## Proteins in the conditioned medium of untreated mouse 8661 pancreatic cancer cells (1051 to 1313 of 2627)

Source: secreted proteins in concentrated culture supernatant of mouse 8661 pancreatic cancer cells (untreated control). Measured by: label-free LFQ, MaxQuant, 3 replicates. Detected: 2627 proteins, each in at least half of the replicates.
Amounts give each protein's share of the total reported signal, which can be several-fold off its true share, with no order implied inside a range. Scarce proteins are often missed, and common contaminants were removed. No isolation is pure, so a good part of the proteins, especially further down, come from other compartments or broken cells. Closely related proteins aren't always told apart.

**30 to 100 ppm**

| Gene | Protein id | Name | Known location |
| --- | --- | --- | --- |
| Abracl | Q4KML4 | Costars family protein ABRACL |  |
| Acaa2 | Q8BWT1 | 3-ketoacyl-CoA thiolase, mitochondrial | mitochondrion |
| Acat1 | Q8QZT1 | Acetyl-CoA acetyltransferase, mitochondrial | mitochondrion |
| Acot7 | Q91V12 | Cytosolic acyl coenzyme A thioester hydrolase | cytoplasm and cytosol |
| Acp1 | Q9D358 | Low molecular weight phosphotyrosine protein phosphatase | cytoplasm |
| Adgrl2 | Q8JZZ7 | Adhesion G protein-coupled receptor L2 | postsynaptic cell membrane |
| Ahsa1 | Q8BK64 | Activator of 90 kDa heat shock protein ATPase homolog 1 | cytoplasm and cytosol |
| Aimp1 | P31230 | Aminoacyl tRNA synthase complex-interacting multifunctional protein 1 | nucleus and cytoplasm |
| Ak2 | Q9WTP6 | Adenylate kinase 2, mitochondrial | mitochondrion |
| Aldh7a1 | Q9DBF1 | Alpha-aminoadipic semialdehyde dehydrogenase | cytoplasm and cytosol |
| Ap2m1 | P84091 | AP-2 complex subunit mu | cell membrane and membrane |
| Appl1 | Q8K3H0 | DCC-interacting protein 13-alpha | early endosome membrane and nucleus |
| Arsk | Q9D2L1 | Arylsulfatase K | secreted and lysosome |
| Atp1a1 | Q8VDN2 | Sodium/potassium-transporting ATPase subunit alpha-1 | cell membrane and basolateral cell membrane |
| B4galt3 | Q91YY2 | Beta-1,4-galactosyltransferase 3 | Golgi |
| Bag6 | Q9Z1R2 | Large proline-rich protein BAG6 | cytoplasm and cytosol |
| Bcat2 | O35855 | Branched-chain-amino-acid aminotransferase, mitochondrial | mitochondrion |
| Bclaf1 | Q8K019 | Bcl-2-associated transcription factor 1 | cytoplasm and nucleus |
| Bola2 | Q8BGS2 | BolA-like protein 2 | cytoplasm and nucleus |
| Btf3l4 | Q9CQH7 | Transcription factor BTF3 homolog 4 |  |
| Bzw1 | Q9CQC6 | eIF5-mimic protein 2 |  |
| Ca2 | P00920 | Carbonic anhydrase 2 | cytoplasm and cell membrane |
| Cacybp | Q9CXW3 | Calcyclin-binding protein | nucleus and cytoplasm |
| Capn2 | O08529 | Calpain-2 catalytic subunit | cytoplasm and cell membrane |
| Caprin1 | Q60865 | Caprin-1 | cytoplasm and cytoplasmic ribonucleoprotein granule |
| Casp8 | O89110 | Caspase-8 | cytoplasm and nucleus |
| Cbx1 | P83917 | Chromobox protein homolog 1 | nucleus |
| Ccn1 | P18406 | CCN family member 1 | secreted |
| Cd99l2 | Q8BIF0 | CD99 antigen-like protein 2 | cell membrane and cell junction |
| Cdc37 | Q61081 | Hsp90 co-chaperone Cdc37 | cytoplasm |
| Cdon | Q32MD9 | Cell adhesion molecule-related/down-regulated by oncogenes | cell membrane |
| Chordc1 | Q9D1P4 | Cysteine and histidine-rich domain-containing protein 1 |  |
| Ckap4 | Q8BMK4 | Cytoskeleton-associated protein 4 | endoplasmic reticulum and cell membrane |
| Cldn18 | P56857 | Claudin-18 | cell junction and tight junction |
| Cltb | Q6IRU5 | Clathrin light chain B | cytoplasmic vesicle membrane and membrane |
| Cnpy4 | Q8BQ47 | Protein canopy homolog 4 | secreted |
| Col1a1 | P11087 | Collagen alpha-1(I) chain | secreted and extracellular space |
| Col6a1 | Q04857 | Collagen alpha-1(VI) chain | secreted and extracellular space |
| Comp | Q9R0G6 | Cartilage oligomeric matrix protein | secreted and extracellular space |
| Cope | O89079 | Coatomer subunit epsilon | cytoplasm and Golgi |
| Cops2 | P61202 | COP9 signalosome complex subunit 2 | cytoplasm and nucleus |
| Cops3 | O88543 | COP9 signalosome complex subunit 3 | cytoplasm and nucleus |
| Creld2 | Q9CYA0 | Protein disulfide isomerase Creld2 | endoplasmic reticulum |
| Csnk2a1 | Q60737 | Casein kinase II subunit alpha | nucleus |
| Csrp2 | P97314 | Cysteine and glycine-rich protein 2 | nucleus |
| Cstf2 | Q8BIQ5 | Cleavage stimulation factor subunit 2 | nucleus |
| Ctbp2 | P56546 | C-terminal-binding protein 2 | nucleus and synapse |
| Cul1 | Q9WTX6 | Cullin-1 |  |
| Cyb5a | P56395 | Cytochrome b5 | endoplasmic reticulum and microsome membrane |
| Dap | Q91XC8 | Death-associated protein 1 |  |
| Dbnl | Q62418 | Drebrin-like protein | cytoplasm and cytoskeleton |
| Ddx1 | Q91VR5 | ATP-dependent RNA helicase DDX1 | nucleus and cytoplasm |
| Ddx3x/D1Pas1 | Q62167 | ATP-dependent RNA helicase DDX3X | cell membrane and nucleus |
| Ddx6 | P54823 | Probable ATP-dependent RNA helicase DDX6 | cytoplasm and p-body |
| Dnajc8 | Q6NZB0 | DnaJ homolog subfamily C member 8 | nucleus |
| Dnm2 | P39054 | Dynamin-2 | cytoplasm and cytoskeleton |
| Eci1 | P42125 | Enoyl-CoA delta isomerase 1, mitochondrial | mitochondrion |
| Egfr | Q01279 | Epidermal growth factor receptor | cell membrane and endoplasmic reticulum |
| Ehbp1 | Q69ZW3 | EH domain-binding protein 1 | cytoplasm and membrane |
| Eif1/Eif1b | P48024 | Eukaryotic translation initiation factor 1 | cytoplasm |
| Eif1a | Q60872 | Eukaryotic translation initiation factor 1A | cytoplasm |
| Eif2a | Q8BJW6 | Eukaryotic translation initiation factor 2A |  |
| Eif2s2 | Q99L45 | Eukaryotic translation initiation factor 2 subunit 2 | cytoplasm and cytosol |
| Eif3g | Q9Z1D1 | Eukaryotic translation initiation factor 3 subunit G | cytoplasm and nucleus |
| Eif3h | Q91WK2 | Eukaryotic translation initiation factor 3 subunit H | cytoplasm |
| Eif4e | P63073 | Eukaryotic translation initiation factor 4E | cytoplasm and p-body |
| Eif4h | Q9WUK2 | Eukaryotic translation initiation factor 4H | cytoplasm and perinuclear region |
| Eloc | P83940 | Elongin-C | nucleus |
| Entpd6 | Q3U0P5 | Ectonucleoside triphosphate diphosphohydrolase 6 | Golgi and secreted |
| Ephb3 | P54754 | Ephrin type-B receptor 3 | cell membrane and cell projection |
| Eps8l2 | Q99K30 | Epidermal growth factor receptor kinase substrate 8-like protein 2 | cytoplasm and cell projection |
| Erp29 | P57759 | Endoplasmic reticulum resident protein 29 | endoplasmic reticulum and melanosome |
| Etf1 | Q8BWY3 | Eukaryotic peptide chain release factor subunit 1 | cytoplasm |
| Etfa | Q99LC5 | Electron transfer flavoprotein subunit alpha, mitochondrial | mitochondrion |
| Fau | P62862 | Ubiquitin-like FUBI-ribosomal protein eS30 fusion protein | nucleus and cytoplasm |
| Fbln5 | Q9WVH9 | Fibulin-5 | secreted and extracellular space |
| Fcgbp | E9Q9C6 | Mucin-2 |  |
| Fgfr4 | Q03142 | Fibroblast growth factor receptor 4 | cell membrane and endosome |
| Fhl3 | Q9R059 | Four and a half LIM domains protein 3 | nucleus and cytoplasm |
| Fsip2 | A2ARZ3 | Fibrous sheath-interacting protein 2 |  |
| Fstl3 | Q9EQC7 | Follistatin-related protein 3 | secreted and nucleus |
| Fth1 | P09528 | Ferritin heavy chain | cytoplasm and cytoplasmic vesicle |
| Fut11 | Q8BHC9 | GDP-fucose protein O-fucosyltransferase 4 | endoplasmic reticulum |
| Gar1 | Q9CY66 | H/ACA ribonucleoprotein complex subunit 1 | nucleus and nucleolus |
| Gart | Q64737 | Trifunctional purine biosynthetic protein adenosine-3 |  |
| Gba1 | P17439 | Lysosomal acid glucosylceramidase | lysosome |
| Gclm | O09172 | Glutamate--cysteine ligase regulatory subunit |  |
| Gda | Q9R111 | Guanine deaminase |  |
| Ghr | P16882 | Growth hormone receptor | cell membrane and secreted |
| Gmds | Q8K0C9 | GDP-mannose 4,6 dehydratase |  |
| Gmps | Q3THK7 | GMP synthase [glutamine-hydrolyzing] | cytoplasm and cytosol |
| Gnas | P63094 | Guanine nucleotide-binding protein G(s) subunit alpha isoforms short | cell membrane |
| Gnb1 | P62874 | Guanine nucleotide-binding protein G(I)/G(S)/G(T) subunit beta-1 |  |
| Grb2 | Q60631 | Growth factor receptor-bound protein 2 | nucleus and cytoplasm |
| Gsta3 | P30115 | Glutathione S-transferase A3 | cytoplasm |
| Gxylt1 | Q3UHH8 | Glucoside xylosyltransferase 1 | membrane |
| Hdac1 | O09106 | Histone deacetylase 1 | nucleus |
| Hmgb3 | O54879 | High mobility group protein B3 | nucleus and chromosome |
| Hmgcs1 | Q8JZK9 | Hydroxymethylglutaryl-CoA synthase, cytoplasmic | cytoplasm |
| Hmgn5 | Q9JL35 | High mobility group nucleosome-binding domain-containing protein 5 | nucleus |
| Hnrnpr | Q8VHM5 | Heterogeneous nuclear ribonucleoprotein Q |  |
| Hpcal1 | P62748 | Hippocalcin-like protein 1 | membrane |
| Hsph1 | Q61699 | Heat shock protein 105 kDa | cytoplasm and nucleus |
| Hyal1 | Q91ZJ9 | Hyaluronidase-1 | secreted and lysosome |
| Impdh2 | P24547 | Inosine-5'-monophosphate dehydrogenase 2 | cytoplasm and nucleus |
| Isg15 | Q64339 | Ubiquitin-like protein ISG15 | cytoplasm and secreted |
| Isoc1 | Q91V64 | Isochorismatase domain-containing protein 1 |  |
| Isyna1 | Q9JHU9 | Inositol-3-phosphate synthase 1 | cytoplasm |
| Itga3 | Q62470 | Integrin alpha-3 | cell membrane and cell projection |
| Itga6 | Q61739 | Integrin alpha-6 | cell membrane |
| Itgb4 | A2A863 | Integrin beta-4 | cell membrane and cell junction |
| Kpna4 | O35343 | Importin subunit alpha-3 | cytoplasm and nucleus |
| Ktn1 | A0A087WQQ5 | Kinectin |  |
| Lap3 | Q9CPY7 | Cytosol aminopeptidase | cytoplasm |
| Lgals9 | O08573 | Galectin-9 | cytoplasm and nucleus |
| Lifr | P42703 | Leukemia inhibitory factor receptor | cell membrane and secreted |
| Llgl2 | Q3TJ91 | LLGL scribble cell polarity complex component 2 | cytoplasm |
| Lmo7 | E9PYF4 | LIM domain only 7 |  |
| Lrp5 | Q91VN0 | Low-density lipoprotein receptor-related protein 5 | membrane and endoplasmic reticulum |
| Luc7l2 | Q7TNC4 | Putative RNA-binding protein Luc7-like 2 | nucleus and nucleoplasm |
| Mad1l1 | Q9WTX8 | Mitotic spindle assembly checkpoint protein MAD1 | nucleus and chromosome |
| Map1b | P14873 | Microtubule-associated protein 1B | cytoplasm and cytoskeleton |
| Map2k1 | P31938 | Dual specificity mitogen-activated protein kinase kinase 1 | cytoplasm and cytoskeleton |
| Mapre1 | Q61166 | Microtubule-associated protein RP/EB family member 1 | cytoplasm and cytoskeleton |
| Mars1 | Q68FL6 | Methionine--tRNA ligase, cytoplasmic | cytoplasm and cytosol |
| Matn2 | O08746 | Matrilin-2 | secreted |
| Matr3 | Q8K310 | Matrin-3 | nucleus |
| Mcfd2 | Q8K5B2 | Multiple coagulation factor deficiency protein 2 homolog | endoplasmic reticulum and Golgi |
| Mcm4 | P49717 | DNA replication licensing factor MCM4 | nucleus and chromosome |
| Mcpt8 | P43430 | Mast cell protease 8 | secreted and cytoplasmic granule |
| Memo1 | Q91VH6 | Protein MEMO1 |  |
| Mesd | Q9ERE7 | LRP chaperone MESD | endoplasmic reticulum |
| Mgat4b | Q812F8 | Alpha-1,3-mannosyl-glycoprotein 4-beta-N-acetylglucosaminyltransferase B | Golgi |
| Mmp14 | P53690 | Matrix metalloproteinase-14 | cell membrane and melanosome |
| Mtap | Q9CQ65 | S-methyl-5'-thioadenosine phosphorylase | cytoplasm and nucleus |
| Mthfd1 | Q922D8 | C-1-tetrahydrofolate synthase, cytoplasmic | cytoplasm |
| Mtrex | Q9CZU3 | Exosome RNA helicase MTR4 | nucleus and nucleoplasm |
| Mucl3 | Q3TNW5 | Mucin-like protein 3 | cell membrane and cytoplasm |
| Mydgf | Q9CPT4 | Myeloid-derived growth factor | secreted and endoplasmic reticulum |
| Naa10 | Q9QY36 | N-alpha-acetyltransferase 10 | cytoplasm and nucleus |
| Nae1 | Q8VBW6 | NEDD8-activating enzyme E1 regulatory subunit | cell membrane |
| Nans | Q99J77 | N-acetylneuraminate-9-phosphate synthase | cytoplasm |
| Nasp | Q99MD9 | Nuclear autoantigenic sperm protein | cytoplasm and nucleus |
| Nckap1 | P28660 | Nck-associated protein 1 | cell membrane and cell projection |
| Nedd4l | Q8CFI0 | E3 ubiquitin-protein ligase NEDD4-like | cytoplasm and Golgi |
| Nexmif | Q5DTT1 | Neurite extension and migration factor | nucleus and cytoplasm |
| Nhlrc3 | Q8CCH2 | NHL repeat-containing protein 3 |  |
| Nit1 | Q8VDK1 | Deaminated glutathione amidase | mitochondrion and cytoplasm |
| Nmt1 | O70310 | Glycylpeptide N-tetradecanoyltransferase 1 | cytoplasm and cytosol |
| Npepl1 | Q6NSR8 | Probable aminopeptidase NPEPL1 |  |
| Nrp1 | P97333 | Neuropilin-1 | mitochondrion and cell membrane |
| Nsun2 | Q1HFZ0 | RNA cytosine C(5)-methyltransferase NSUN2 | nucleus and nucleolus |
| Nucks1 | Q80XU3 | Nuclear ubiquitous casein and cyclin-dependent kinase substrate 1 | nucleus and chromosome |
| Nudt21 | Q9CQF3 | Cleavage and polyadenylation specificity factor subunit 5 | nucleus and cytoplasm |
| Olfml3 | Q8BK62 | Olfactomedin-like protein 3 | secreted |
| Os9 | Q8K2C7 | Protein OS-9 | endoplasmic reticulum |
| Oxct1 | Q9D0K2 | Succinyl-CoA:3-ketoacid coenzyme A transferase 1, mitochondrial | mitochondrion |
| P3h4 | Q8K2B0 | Endoplasmic reticulum protein SC65 | endoplasmic reticulum |
| Paics | Q9DCL9 | Bifunctional phosphoribosylaminoimidazole carboxylase/phosphoribosylaminoimidazole succinocarboxamide synthetase |  |
| Pc | Q05920 | Pyruvate carboxylase, mitochondrial | mitochondrion |
| Pdap1 | Q3UHX2 | 28 kDa heat- and acid-stable phosphoprotein |  |
| Pdgfrl | Q6PE55 | Platelet-derived growth factor receptor-like protein | secreted |
| Pds5b | Q4VA53 | Sister chromatid cohesion protein PDS5 homolog B | nucleus |
| Pfdn2 | O70591 | Prefoldin subunit 2 | nucleus and cytoplasm |
| Pfkp | Q9WUA3 | ATP-dependent 6-phosphofructokinase, platelet type | cytoplasm |
| Pgrmc1 | O55022 | Membrane-associated progesterone receptor component 1 | microsome membrane and endoplasmic reticulum |
| Phpt1 | Q9DAK9 | 14 kDa phosphohistidine phosphatase | cytoplasm |
| Pkdcc | Q5RJI4 | Extracellular tyrosine-protein kinase PKDCC | secreted and Golgi |
| Pklr | P53657 | Pyruvate kinase PKLR |  |
| Plau | P06869 | Urokinase-type plasminogen activator | secreted |
| Plin3 | Q9DBG5 | Perilipin-3 | lipid droplet and endosome membrane |
| Ppp1r12a | Q9DBR7 | Protein phosphatase 1 regulatory subunit 12A | cytoplasm and cytoskeleton |
| Ppp2r2a | Q6P1F6 | Serine/threonine-protein phosphatase 2A 55 kDa regulatory subunit B alpha isoform |  |
| Ppt2 | O35448 | Lysosomal thioesterase PPT2 | lysosome |
| Prim1 | P20664 | DNA primase small subunit |  |
| Proc | P33587 | Vitamin K-dependent protein C | secreted and Golgi |
| Prom1 | O54990 | Prominin-1 | apical cell membrane and cell projection |
| Psmd12 | Q9D8W5 | 26S proteasome non-ATPase regulatory subunit 12 |  |
| Psmd14 | O35593 | 26S proteasome non-ATPase regulatory subunit 14 |  |
| Psme2 | P97372 | Proteasome activator complex subunit 2 |  |
| Pycr3 | Q9DCC4 | Pyrroline-5-carboxylate reductase 3 | cytoplasm |
| Q91V76 | Q91V76 | Ester hydrolase C11orf54 homolog | nucleus and cytoplasm |
| Rab7a | P51150 | Ras-related protein Rab-7a | cytoplasmic vesicle and phagosome membrane |
| Raly | Q64012 | RNA-binding protein Raly | nucleus |
| Rangap1 | P46061 | Ran GTPase-activating protein 1 | cytoplasm and nucleus |
| Rdx | P26043 | Radixin | cell membrane and cytoplasm |
| Ric8a | Q3TIR3 | Chaperone Ric-8A | cytoplasm and cell cortex |
| Rida | P52760 | 2-iminobutanoate/2-iminopropanoate deaminase | cytoplasm and nucleus |
| Rpl28 | P41105 | Large ribosomal subunit protein eL28 | cytoplasm |
| Rpl34 | Q9D1R9 | Large ribosomal subunit protein eL34 | cytoplasm and cytosol |
| Rpl35 | Q6ZWV7 | Large ribosomal subunit protein uL29 | cytoplasm |
| Rpl36a | P83882 | Large ribosomal subunit protein eL42 | cytoplasm |
| Rps15 | P62843 | Small ribosomal subunit protein uS19 | cytoplasm |
| Rps24 | P62849 | Small ribosomal subunit protein eS24 | cytoplasm and nucleus |
| Rps6ka3 | P18654 | Ribosomal protein S6 kinase alpha-3 | nucleus and cytoplasm |
| S100a16 | Q9D708 | Protein S100-A16 | nucleus and nucleolus |
| S100b | P50114 | Protein S100-B | cytoplasm and nucleus |
| Safb | D3YXK2 | Scaffold attachment factor B1 | nucleus |
| Sarnp | Q9D1J3 | SAP domain-containing ribonucleoprotein | nucleus |
| Sdcbp | O08992 | Syntenin-1 | cell junction and focal adhesion |
| Sec13 | Q9D1M0 | Protein SEC13 homolog | cytoplasmic vesicle and copii-coated vesicle membrane |
| Sec23a | Q01405 | Protein transport protein Sec23A | cytoplasmic vesicle and copii-coated vesicle membrane |
| Sema4c | Q64151 | Semaphorin-4C | postsynaptic density membrane and cytoplasmic vesicle |
| Serpinb6b | O08804 | NK13 |  |
| Setd3 | Q91WC0 | Actin-histidine N-methyltransferase | cytoplasm and nucleus |
| Sf3a3 | Q9D554 | Splicing factor 3A subunit 3 | nucleus |
| Sf3b5 | Q923D4 | Splicing factor 3B subunit 5 | nucleus |
| Sgta | Q8BJU0 | Small glutamine-rich tetratricopeptide repeat-containing protein alpha | cytoplasm and nucleus |
| Shmt1 | P50431 | Serine hydroxymethyltransferase, cytosolic | cytoplasm |
| Slc12a2 | P55012 | Solute carrier family 12 member 2 | basolateral cell membrane |
| Slc39a6 | Q8C145 | Zinc transporter ZIP6 | cell membrane and cell projection |
| Smad3 | Q8BUN5 | Mothers against decapentaplegic homolog 3 | cytoplasm and nucleus |
| Smarcc1 | P97496 | SWI/SNF complex subunit SMARCC1 | nucleus and cytoplasm |
| Smc3 | Q9CW03 | Structural maintenance of chromosomes protein 3 | nucleus and chromosome |
| Snrpa1 | P57784 | U2 small nuclear ribonucleoprotein A' | nucleus |
| Snrpb/Snrpn | P27048 | Small nuclear ribonucleoprotein-associated protein B | cytoplasm and cytosol |
| Snrpd1 | P62315 | Small nuclear ribonucleoprotein Sm D1 | cytoplasm and cytosol |
| Snu13 | Q9D0T1 | NHP2-like protein 1 | nucleus and nucleolus |
| Spr | Q64105 | Sepiapterin reductase | cytoplasm |
| Srpx | Q9R0M3 | Sushi-repeat-containing protein SRPX |  |
| Srrt | Q99MR6 | Serrate RNA effector molecule homolog | nucleus and nucleoplasm |
| Ssrp1 | Q08943 | FACT complex subunit SSRP1 | nucleus and chromosome |
| Stard10 | Q9JMD3 | START domain-containing protein 10 | cell projection and cilium |
| Stx7 | O70439 | Syntaxin-7 | early endosome membrane |
| Sult1c2 | Q9D939 | Sulfotransferase 1C2 | cytoplasm and lysosome |
| Sumo1 | P63166 | Small ubiquitin-related modifier 1 | nucleus and cytoplasm |
| Tcea1 | P10711 | Transcription elongation factor A protein 1 | nucleus |
| Tmeff2 | Q9QYM9 | Tomoregulin-2 | membrane |
| Tmem109 | Q3UBX0 | Voltage-gated monoatomic cation channel TMEM109 | nucleus and endoplasmic reticulum |
| Tnfrsf11a | O35305 | Tumor necrosis factor receptor superfamily member 11A | cell membrane and membrane raft |
| Tnfrsf11b | O08712 | Tumor necrosis factor receptor superfamily member 11B | secreted |
| Tnks1bp1 | P58871 | 182 kDa tankyrase-1-binding protein | nucleus and cytoplasm |
| Top2b | Q64511 | DNA topoisomerase 2-beta | nucleus and nucleolus |
| Tor1aip1 | Q921T2 | Torsin-1A-interacting protein 1 | nucleus |
| Tpd52 | Q62393 | Tumor protein D52 |  |
| Tpd52l2 | Q9CYZ2 | Tumor protein D54 |  |
| Tpr | F6ZDS4 | Nucleoprotein TPR | nucleus and nuclear pore complex |
| Trnt1 | Q8K1J6 | CCA tRNA nucleotidyltransferase 1, mitochondrial | mitochondrion and cytoplasm |
| Tsku | Q8CBR6 | Tsukushi | secreted |
| Tspan4 | Q9DCK3 | Tetraspanin-4 | membrane |
| Tuba4a | P68368 | Tubulin alpha-4A chain | cytoplasm and cytoskeleton |
| Txnrd1 | Q9JMH6 | Thioredoxin reductase 1, cytoplasmic | cytoplasm |
| U2af1 | Q9D883 | Splicing factor U2AF 35 kDa subunit | nucleus |
| Uba3 | Q8C878 | NEDD8-activating enzyme E1 catalytic subunit |  |
| Ube2d3/Ube2d2 | P61079 | Ubiquitin-conjugating enzyme E2 D3 | cell membrane and endosome membrane |
| Ubl7 | Q91W67 | Ubiquitin-like protein 7 |  |
| Uchl3/Uchl4 | Q9JKB1 | Ubiquitin carboxyl-terminal hydrolase isozyme L3 | cytoplasm |
| Uchl5 | Q9WUP7 | Ubiquitin carboxyl-terminal hydrolase isozyme L5 | cytoplasm and nucleus |
| Ugp2 | Q91ZJ5 | UTP--glucose-1-phosphate uridylyltransferase | cytoplasm |
| Usp14 | Q9JMA1 | Ubiquitin carboxyl-terminal hydrolase 14 | cytoplasm and cell membrane |
| Vbp1 | P61759 | Prefoldin subunit 3 | cytoplasm and nucleus |
| Xpo7 | Q9EPK7 | Exportin-7 | cytoplasm and nucleus |
| Xxylt1 | Q3U4G3 | Xyloside xylosyltransferase 1 | endoplasmic reticulum |
| Xylt2 | Q9EPL0 | Xylosyltransferase 2 | Golgi and secreted |
| Zfr | O88532 | Zinc finger RNA-binding protein | nucleus and cytoplasm |

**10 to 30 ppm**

| Gene name | Accession | Protein name | Known location |
| --- | --- | --- | --- |
| Cnn3 | Q9DAW9 | Calponin-3 |  |
| Eml4 | Q3UMY5 | Echinoderm microtubule-associated protein-like 4 | cytoplasm and cytoskeleton |
| Erfe | Q6PGN1 | Erythroferrone | secreted |
| Phf5a | P83870 | PHD finger-like domain-containing protein 5A | nucleus |
| Prune1 | Q8BIW1 | Exopolyphosphatase PRUNE1 | cytoplasm and nucleus |
| Psmd8 | Q9CX56 | 26S proteasome non-ATPase regulatory subunit 8 |  |
| Qars1 | Q8BML9 | Glutamine--tRNA ligase | cytoplasm and cytosol |
| Rpl21 | O09167 | Large ribosomal subunit protein eL21 | cytoplasm and cytosol |